PIP1 Putative aquaporin, Vitis vinifera

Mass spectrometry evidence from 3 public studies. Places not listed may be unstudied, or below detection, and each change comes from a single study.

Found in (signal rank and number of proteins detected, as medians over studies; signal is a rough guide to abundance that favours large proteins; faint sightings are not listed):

• leaf petiole [#39 of 3900 (1 study)]
• leaf petiole (Vitis vinifera with Grapevine red blotch virus) [#52 of 4000 (1 study)]
• young leaf (Vitis vinifera with Grapevine red blotch virus) [#150 of 2400 (1 study)]
• young leaf [#150 of 2400 (1 study)]
• berry mesocarp [#120 of 1400 (1 study)]
• leaf (Vitis vinifera with Grapevine red blotch virus) [#440 of 3000 (1 study)]
• leaf [#560 of 2900 (1 study)]
• berry skin [#340 of 1000 (1 study)]
• berry skin (Vitis vinifera with Vitis berlandieri with Vitis riparia) [#340 of 1000 (1 study)]

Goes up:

• veraison vs pre-veraison [berry mesocarp of Niagara Rosada grapevine]: 2.5× (n=3)
• post-veraison vs pre-veraison [berry mesocarp of Niagara Rosada grapevine]: 2.5× (n=3)